At5g50100 – Uncharacterized protein At5g50100, chloroplastic, Arabidopsis thaliana

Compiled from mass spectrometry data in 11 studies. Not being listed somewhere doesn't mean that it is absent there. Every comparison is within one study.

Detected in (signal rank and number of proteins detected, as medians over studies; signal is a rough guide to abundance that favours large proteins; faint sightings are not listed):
  whole plant | no. 2600 of 7300 (2 studies, 2200 to 2900)
  seedling | no. 3100 of 5400 (5 studies, 2900 to 3900)
  seed | no. 5200 of 7800 (1 study)

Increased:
  whole seedlings of Arabidopsis thaliana Col-0 grown 3 days in the dark | 24 h white light vs 0 h (etiolated) | 140× (n=3)
  whole seedlings of Arabidopsis thaliana Col-0 grown 3 days in the dark | 48 h white light vs 0 h (etiolated) | 280× (n=3)
  whole seedlings of Arabidopsis thaliana Col-0 grown 3 days in the dark | 72 h white light vs 0 h (etiolated) | 330× (n=3)
  whole seedlings of Arabidopsis thaliana Col-0 grown 3 days in the dark | 96 h white light vs 0 h (etiolated) | 340× (n=3)

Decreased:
  leaves of 28-day-old Arabidopsis thaliana plants | pNHP1 line vs wild type | 1.6× (n=3)
  leaves of 28-day-old Arabidopsis thaliana plants | pNHP2 line vs wild type | 1.6× (n=3)
  roots of 11-day-old Arabidopsis thaliana seedlings | 10 mM KNO3 vs 1 mM KNO3, in Col-0 wild type | 16× (n=4)